UBTF (Upstream binding transcription factor), Chlorocebus sabaeus

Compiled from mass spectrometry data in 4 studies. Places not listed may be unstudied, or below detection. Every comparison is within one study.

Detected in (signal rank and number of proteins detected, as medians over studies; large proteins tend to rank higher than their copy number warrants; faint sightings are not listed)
- Vero E6 cells  #540 of 5100 (2 studies, 330 to 760)
- Vero E6 cells (Chlorocebus sabaeus with Severe acute respiratory syndrome coronavirus 2)  #860 of 4400 (3 studies, 290 to 1100)
- COS-7 cells  #1200 of 7900 (1 study)